**Metabolites in culture medium conditioned by mouse KP lung adenocarcinoma tumor-derived cell lines**

Cell lines were derived from non-small-cell lung tumours in mice carrying the KP (Kras-activating, p53-deleting) conditional alleles. These lines have wild-type mitochondrial DNA polymerase gamma (PolG). Their culture medium was collected after 72 hours of exposure to the cells, and its polar metabolites were profiled by HILIC mass spectrometry in positive ion mode. The medium's contents reflect both the original formulation with its serum and what the cells took up or released.

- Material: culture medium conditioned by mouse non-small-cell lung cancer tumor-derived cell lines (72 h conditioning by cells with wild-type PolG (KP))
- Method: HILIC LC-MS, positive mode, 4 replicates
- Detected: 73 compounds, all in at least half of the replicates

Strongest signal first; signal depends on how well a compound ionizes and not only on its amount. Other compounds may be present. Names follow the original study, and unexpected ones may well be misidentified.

Betaine; Creatine; Creatinine; Isoleucine; 5-Aminolevulinic acid; Leucine; Pyridoxine; Proline; Carnitine; Choline; Asparagine; Guanidoacetic acid; Valine; Nicotinamide; CAR 2:0; Tyrosine; Ornithine; Glutamine; Aspartic acid; Phenylalanine; Methionine; Pyridoxal; Deoxycarnitine; Histidine; Cystine; GABA.
Arginine; Threonine; 4-Guanidinobutanoic acid; Glucosamine 6-sulfate; 3-Methylhistidine; Citrulline; Cytosine; 2-Aminoisobutyric acid; Tryptophan; 4-Acetamidobutanoic acid; Carnosine; Phosphocholine; Biotin; Indole-3-acetic acid; Caproic acid; Trigonelline; Deoxycytidine; Serine; 1-Methylhistidine; Alanine: detected in 3 of 4; Guanine; Thiamine; Hypoxanthine; Indole-3-acetaldehyde; Kynurenine; N-Acetylneuraminic acid.
Taurine; Adenine; Cytidine; Riboflavin; 4-Quinolinecarboxylic acid; Folic acid; CAR 5:0;O2; Pyroglutamic acid; N-Methylglutamic acid; Galactosamine; Homocystine; 2-Hydroxypyridine; Allantoin; Adenosine; Nicotinic acid; S-Adenosylhomocysteine; Cystathionine; N-Acetylgalactosamine; 3-Methoxytyrosine; Methylnicotinamide; Glycerol 3-phosphate.

Glutamine, a major medium component, ranks well below creatine and creatinine. Much of what is detected likely comes from the medium formulation and serum rather than from the cells.